== SAUSA300_2523, Uncharacterized protein in Staphylococcus aureus [A0A0H2XET7] ==

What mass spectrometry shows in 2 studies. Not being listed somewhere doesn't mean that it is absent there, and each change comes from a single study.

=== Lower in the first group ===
* 6 µM L15 (5 h) vs DMSO — Staphylococcus aureus USA300 Lac (JE2) cells — quantified only in DMSO (n=4)
* 6 h vs 3 h of growth — cells of Staphylococcus aureus USA300 LAC grown in TSB — 2.1x (n=4)
* 16 h vs 3 h of growth — cells of Staphylococcus aureus USA300 LAC grown in TSB — 2.1x (n=4)